**Proteome of sciatic nerve from 12-week-old female mice, 7 days after sham surgery (rows 1–270 of 7040)**

Sciatic nerves were taken from adult female mice one week after a sham operation, in which the nerve is exposed but not injured. These animals are the uninjured comparison for the spared nerve injury model. The sciatic nerve consists of sensory, motor and sympathetic axons wrapped by myelinating and non-myelinating Schwann cells, within connective tissue sheaths and a blood supply.

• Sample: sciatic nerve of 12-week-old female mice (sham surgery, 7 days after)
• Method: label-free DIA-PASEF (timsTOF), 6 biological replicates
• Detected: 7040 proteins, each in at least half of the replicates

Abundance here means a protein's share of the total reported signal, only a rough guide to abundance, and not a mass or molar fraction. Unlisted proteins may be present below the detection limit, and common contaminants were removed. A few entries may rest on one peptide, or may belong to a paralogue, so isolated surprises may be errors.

rank	gene name	protein name	amount (ppm)
1	Alb	Albumin	12000
2	Ina/Nefl/Nefm	Alpha-internexin	12000
3	Acta1/Actb/Actc1/…	Actin, alpha skeletal muscle	9500
4	Col1a1	Collagen alpha-1(I) chain	9400
5	Vim	Vimentin	9300
6	Nefl	Neurofilament light polypeptide	9200
7	H4c1	Histone H4	9100
8	Mpz	Myelin protein P0	8900
9	H2bc12/H2bc14/H2bc21/…	Histone H2B type 1-K	8100
10	Col1a2	Collagen alpha-2(I) chain	7600
11	Actb/Actg1	Actin, cytoplasmic 1	6800
12	Hbb-b1/Hbb-b2	Hemoglobin subunit beta-1	6700
13	Nefm	Neurofilament medium polypeptide	6500
14	Prx	Periaxin	6300
15	Tuba1a	Tubulin alpha-1A chain	6100
16	H1-2/H1-3	Histone H1.2	6100
17	Mbp	Myelin basic protein	5800
18	Tubb3/Tubb4a/Tubb4b/…	Tubulin beta-3 chain	5700
19	Tf	Serotransferrin	5200
20	Tubb2a/Tubb2b/Tubb3/…	Tubulin beta-2A chain	5200
21	Anxa2	Annexin A2	5100
22	Nefh	Neurofilament heavy polypeptide	4900
23	Ppia	Peptidyl-prolyl cis-trans isomerase A	4800
24	H3-3a/H3-5/H3c1/…	Histone H3.3	4600
25	Dcn	Decorin	4500
26	Serpina1a/Serpina1b/Serpina1c/…	Alpha-1-antitrypsin 1-1	4400
27	Gfap/Vim	Glial fibrillary acidic protein	4200
28	Eef1a1/Eef1a2	Elongation factor 1-alpha 1	4200
29	Tubb5	Tubulin beta-5 chain	4100
30	Gapdh	Glyceraldehyde-3-phosphate dehydrogenase	4100
31	Tubb1/Tubb2a/Tubb2b/…	Tubulin beta-1 chain	4000
32	Pmp2	Myelin P2 protein	3900
33	Rps27a	Ubiquitin-ribosomal protein eS31 fusion protein	3800
34	H1-4	Histone H1.4	3600
35	Cd9	CD9 antigen	3500
36	Col3a1	Collagen alpha-1(III) chain	3500
37	Tubb4b	Tubulin beta-4B chain	3500
38	Hspa1a/Hspa1b/Hspa1l/…	Heat shock 70 kDa protein 1A	3500
39	Pkm	Pyruvate kinase PKM	3400
40	Prph	Peripherin	3400
41	Lum	Lumican	3400
42	Apoa1	Apolipoprotein A-I	3300
43	Cfl1/Cfl2	Cofilin-1	3200
44	Pklr/Pkm	Pyruvate kinase PKLR	3200
45	Uchl1	Ubiquitin carboxyl-terminal hydrolase isozyme L1	3200
46	Sfn/Ywhab/Ywhae/…	14-3-3 protein sigma	3100
47	Tubb4a/Tubb4b	Tubulin beta-4A chain	3100
48	Ywhaz	14-3-3 protein zeta/delta	3100
49	Lgals1	Galectin-1	3000
50	Tuba4a	Tubulin alpha-4A chain	3000
51	Slc25a31/Slc25a4/Slc25a5	ADP/ATP translocase 4	2900
52	Tppp3	Tubulin polymerization-promoting protein family member 3	2800
53	Anxa5	Annexin A5	2800
54	Hspa8	Heat shock cognate 71 kDa protein	2800
55	S100a6	Protein S100-A6	2700
56	Prdx1	Peroxiredoxin-1	2700
57	Col6a1	Collagen alpha-1(VI) chain	2600
58	Fbn1	Fibrillin-1	2600
59	Trap1	Heat shock protein 75 kDa, mitochondrial	2600
60	Ldhb	L-lactate dehydrogenase B chain	2500
61	Hba	Hemoglobin subunit alpha	2500
62	Cnp	2',3'-cyclic-nucleotide 3'-phosphodiesterase	2500
63	Ca3	Carbonic anhydrase 3	2400
64	Sncg	Gamma-synuclein	2400
65	H1-5	Histone H1.5	2400
66	H2ac11/H2ac12/H2ac13/…	Histone H2A type 1-G	2400
67	Pvalb	Parvalbumin alpha	2400
68	Ogn	Mimecan	2300
69	Aldoa	Fructose-bisphosphate aldolase A	2300
70	Serpinh1	Serpin H1	2300
71	Col6a2	Collagen alpha-2(VI) chain	2200
72	Gnai1/Gnai2/Gnai3/…	Guanine nucleotide-binding protein G(i) subunit alpha-1	2200
73	Dpysl2	Dihydropyrimidinase-related protein 2	2100
74	Des/Krt7/Krt8/…	Desmin	2100
75	Epb41l2	Band 4.1-like protein 2	2100
76	Atp5f1a	ATP synthase F(1) complex subunit alpha, mitochondrial	2100
77	Serpina3k	Serine protease inhibitor A3K	2100
78	Hsp90ab1	Heat shock protein HSP 90-beta	2000
79	Ywhag	14-3-3 protein gamma	2000
80	Lamc1	Laminin subunit gamma-1	2000
81	Serpina1b/Serpina1d/Serpina1e	Alpha-1-antitrypsin 1-2	2000
82	Eno1	Alpha-enolase	2000
83	Fgb	Fibrinogen beta chain	2000
84	Ahsg	Alpha-2-HS-glycoprotein	1900
85	Serpina3c/Serpina3f/Serpina3k/…	Serine protease inhibitor A3C	1900
86	Fabp4/Pmp2	Fatty acid-binding protein, adipocyte	1900
87	Ldha	L-lactate dehydrogenase A chain	1900
88	Serpina1d	Alpha-1-antitrypsin 1-4	1900
89	Ighg2b	Immunoglobulin heavy constant gamma 2B	1800
90	Atp1a1/Atp1a2/Atp1a3/…	Sodium/potassium-transporting ATPase subunit alpha-1	1800
91	Mdh1	Malate dehydrogenase, cytoplasmic	1800
92	Sncb/Sncg	Beta-synuclein	1800
93	Arhgdia	Rho GDP-dissociation inhibitor 1	1800
94	Pebp1	Phosphatidylethanolamine-binding protein 1	1800
95	Calm1/Calm2/Calm3/…	Calmodulin-1	1800
96	Ckb	Creatine kinase B-type	1800
97	H1-1/H1-2/H1-3/…	Histone H1.1	1700
98	Nid1	Nidogen-1	1700
99	Fn1	Fibronectin	1700
100	Cryab	Alpha-crystallin B chain	1700
101	Gsn	Gelsolin	1700
102	Atp5f1b	ATP synthase F(1) complex catalytic subunit beta, mitochondrial	1700
103	Txn	Thioredoxin	1700
104	Lmna	Prelamin-A/C	1600
105	H1-0	Histone H1.0	1600
106	Cav1/Cav3	Caveolin-1	1600
107	Ywhab/Ywhaq/Ywhaz	14-3-3 protein beta/alpha	1600
108	Hsp90aa1/Hsp90ab1	Heat shock protein HSP 90-alpha	1600
109	Sod1	Superoxide dismutase [Cu-Zn]	1600
110	Map1b	Microtubule-associated protein 1B	1600
111	Cyb5r3	NADH-cytochrome b5 reductase 3	1600
112	Tkt	Transketolase	1600
113	Bgn	Biglycan	1600
114	Hspa2/Hspa8	Heat shock-related 70 kDa protein 2	1500
115	Crmp1/Dpysl2	Dihydropyrimidinase-related protein 1	1500
116	Ywhae	14-3-3 protein epsilon	1500
117	Atp1b1	Sodium/potassium-transporting ATPase subunit beta-1	1500
118	Cavin1	Caveolae-associated protein 1	1500
119	Fgg	Fibrinogen gamma chain	1500
120	Slc25a5	ADP/ATP translocase 2	1500
121	Pgk1/Pgk2	Phosphoglycerate kinase 1	1500
122	Pdia3	Protein disulfide-isomerase A3	1400
123	Tpi1	Triosephosphate isomerase	1400
124	Pfn1	Profilin-1	1400
125	Slc25a3	Solute carrier family 25 member 3	1400
126	Nme1/Nme2	Nucleoside diphosphate kinase A	1400
127	Fga	Fibrinogen alpha chain	1400
128	Arf1/Arf2/Arf3	ADP-ribosylation factor 1	1400
129	Eef2/Eftud2	Elongation factor 2	1400
130	Acsl1	Long-chain-fatty-acid--CoA ligase 1	1400
131	Hspa5	Endoplasmic reticulum chaperone BiP	1400
132	Anxa6	Annexin A6	1400
133	Fkbp1a	Peptidyl-prolyl cis-trans isomerase FKBP1A	1400
134	Rab15	Ras-related protein Rab-15	1400
135	Dpt	Dermatopontin	1400
136	Slc25a4	ADP/ATP translocase 1	1400
137	H1-3	Histone H1.3	1300
138	Ttr	Transthyretin	1300
139	Anxa1	Annexin A1	1300
140	Hpx	Hemopexin	1300
141	Gnb1/Gnb2	Guanine nucleotide-binding protein G(I)/G(S)/G(T) subunit beta-1	1300
142	Mdh2	Malate dehydrogenase, mitochondrial	1300
143	Dpysl3	Dihydropyrimidinase-related protein 3	1300
144	Postn	Periostin	1300
145	Ndrg1	Protein NDRG1	1300
146	Lama2	Laminin subunit alpha-2	1300
147	Ezr/Msn/Rdx	Ezrin	1200
148	Rac1/Rac2/Rac3	Ras-related C3 botulinum toxin substrate 1	1200
149	Rap1a/Rap1b	Ras-related protein Rap-1A	1200
150	Hint1	Adenosine 5'-monophosphoramidase HINT1	1200
151	Ces1/Ces1c/Ces1d	Liver carboxylesterase 1	1200
152	Col4a2	Collagen alpha-2(IV) chain	1200
153	Gnai2	Guanine nucleotide-binding protein G(i) subunit alpha-2	1200
154	Pgam1	Phosphoglycerate mutase 1	1200
155	Atp12a/Atp1a1/Atp1a2/…	Potassium-transporting ATPase alpha chain 2	1200
156	Capg	Macrophage-capping protein	1200
157	Rpl23a	Large ribosomal subunit protein uL23	1100
158	Hsp90b1	Endoplasmin	1100
159	Prg2	Bone marrow proteoglycan	1100
160	Myh11/Myh14/Myh9	Myosin-11	1100
161	Hnrnpa2b1	Heterogeneous nuclear ribonucleoproteins A2/B1	1100
162	Sptan1	Spectrin alpha chain, non-erythrocytic 1	1100
163	Prdx2	Peroxiredoxin-2	1100
164	Vcp	Transitional endoplasmic reticulum ATPase	1100
165	Vat1l	Synaptic vesicle membrane protein VAT-1 homolog-like	1100
166	Gstm1/Gstm2/Gstm4/…	Glutathione S-transferase Mu 1	1100
167	Ctsd	Cathepsin D	1100
168	Apod	Apolipoprotein D	1100
169	Lamb2	Laminin subunit beta-2	1100
170	Ehd2	EH domain-containing protein 2	1100
171	Canx	Calnexin	1000
172	Gnao1	Guanine nucleotide-binding protein G(o) subunit alpha	1000
173	Hnrnpu	Heterogeneous nuclear ribonucleoprotein U	1000
174	Actc1/Actg2	Actin, alpha cardiac muscle 1	1000
175	Sptbn1	Spectrin beta chain, non-erythrocytic 1	1000
176	Cadm4	Cell adhesion molecule 4	1000
177	Ddah1	N(G),N(G)-dimethylarginine dimethylaminohydrolase 1	1000
178	Akr1b1	Aldo-keto reductase family 1 member B1	1000
179	Pzp	Pregnancy zone protein	1000
180	Tubb2b	Tubulin beta-2B chain	1000
181	Prelp	Prolargin	1000
182	Ehd1/Ehd2	EH domain-containing protein 1	1000
183	Hspg2	Basement membrane-specific heparan sulfate proteoglycan core protein	1000
184	Lgals3	Galectin-3	990
185	Rhoa/Rhoc	Transforming protein RhoA	990
186	Igkc	Immunoglobulin kappa constant	990
187	Tubb6	Tubulin beta-6 chain	990
188	Rps3	Small ribosomal subunit protein uS3	980
189	Myh10/Myh9	Myosin-10	980
190	Apoe	Apolipoprotein E	980
191	Thy1	Thy-1 membrane glycoprotein	980
192	Vat1	Synaptic vesicle membrane protein VAT-1 homolog	970
193	Actn1/Actn4	Alpha-actinin-1	970
194	Lamb1	Laminin subunit beta-1	960
195	Ckm	Creatine kinase M-type	960
196	Myl6	Myosin light polypeptide 6	940
197	Ran	GTP-binding nuclear protein Ran	920
198	Hmgb1	High mobility group protein B1	920
199	Rpl31	Large ribosomal subunit protein eL31	920
200	P4hb	Protein disulfide-isomerase	920
201	Capzb	F-actin-capping protein subunit beta	920
202	Cdc42	Cell division control protein 42 homolog	920
203	S100b	Protein S100-B	910
204	Msn	Moesin	910
205	Gdi1/Gdi2	Rab GDP dissociation inhibitor alpha	900
206	Flna/Flnb/Flnc	Filamin-A	880
207	Lcp1/Pls3	Plastin-2	880
208	Rps25	Small ribosomal subunit protein eS25	870
209	Bcas1	Breast carcinoma-amplified sequence 1 homolog	860
210	Tpm1/Tpm2/Tpm3	Tropomyosin alpha-1 chain	850
211	C3	Complement C3	850
212	Pygb	Glycogen phosphorylase, brain form	850
213	Calr	Calreticulin	850
214	Cltc	Clathrin heavy chain 1	850
215	Rpl13	Large ribosomal subunit protein eL13	850
216	Map1lc3a/Map1lc3b	Microtubule-associated protein 1 light chain 3 alpha	850
217	Dbi	Acyl-CoA-binding protein	840
218	Aspn	Asporin	840
219	Tgfbi	Transforming growth factor-beta-induced protein ig-h3	830
220	Lama4	Laminin subunit alpha-4	820
221	Septin2	Septin-2	820
222	Gpi	Glucose-6-phosphate isomerase	820
223	Serpinb6	Serpin B6	810
224	Anxa3	Annexin A3	790
225	Rpl18a	Large ribosomal subunit protein eL20	790
226	Rpsa	Small ribosomal subunit protein uS2	790
227	Rab1A		780
228	Reep5	Receptor expression-enhancing protein 5	780
229	Tpt1	Translationally-controlled tumor protein	780
230	Col15a1	Collagen alpha-1(XV) chain	770
231	Csrp1	Cysteine and glycine-rich protein 1	770
232	Mag	Myelin-associated glycoprotein	770
233	Ces1c	Carboxylesterase 1C	760
234	Epb41l3	Band 4.1-like protein 3	760
235	Rab1b	Ras-related protein Rab-1B	760
236	Rplp2	Large ribosomal subunit protein P2	750
237	Map4	Microtubule-associated protein 4	750
238	Rpl10a	Large ribosomal subunit protein uL1	750
239	Plec	Plectin	750
240	S100a10	Protein S100-A10	740
241	Rps2	Small ribosomal subunit protein uS5	740
242	Atp1a2/Atp1a3	Sodium/potassium-transporting ATPase subunit alpha-2	740
243	Arpc1b	Actin-related protein 2/3 complex subunit 1B	740
244	Bcam	Basal cell adhesion molecule	740
245	Clic1	Chloride intracellular channel protein 1	730
246	Col14a1	Collagen alpha-1(XIV) chain	730
247	Park7	Parkinson disease protein 7 homolog	730
248	Lama1/Lama2	Laminin subunit alpha-1	720
249	Rps3a	Small ribosomal subunit protein eS1	720
250	Myh9	Myosin-9	720
251	Pdia6	Protein disulfide-isomerase A6	720
252	Aco2	Aconitate hydratase, mitochondrial	720
253	Dynll1	Dynein light chain 1, cytoplasmic	720
254	Atp5mg	ATP synthase F(0) complex subunit g, mitochondrial	720
255	Rps9	Small ribosomal subunit protein uS4	710
256	Cs	Citrate synthase, mitochondrial	710
257	Hspb1	Heat shock protein beta-1	710
258	Aldh1a1/Aldh1a7	Aldehyde dehydrogenase 1A1	710
259	Myl12b/Myl9	Myosin regulatory light chain 12B	710
260	Nid2	Nidogen-2	710
261	Glud1	Glutamate dehydrogenase 1, mitochondrial	700
262	Nme2	Nucleoside diphosphate kinase B	700
263	Hspa12a	Heat shock 70 kDa protein 12A	700
264	Rpl4	Large ribosomal subunit protein uL4	700
265	Gnb2/Gnb4	Guanine nucleotide-binding protein G(I)/G(S)/G(T) subunit beta-2	690
266	Rps8	Small ribosomal subunit protein eS8	690
267	Ywhah	14-3-3 protein eta	690
268	Vwa1	von Willebrand factor A domain-containing protein 1	680
269	Mug1/Mug2	Murinoglobulin-1	680
270	Hspe1	10 kDa heat shock protein, mitochondrial	680

Myelin proteins (Mpz, Prx, Mbp, Pmp2) and neurofilaments (Nefl, Nefm, Nefh, Ina) rank near the top, alongside collagens and small proteoglycans (Dcn, Lum) from the connective sheaths. Albumin, hemoglobin, transferrin and alpha-1-antitrypsin come from blood retained in the tissue.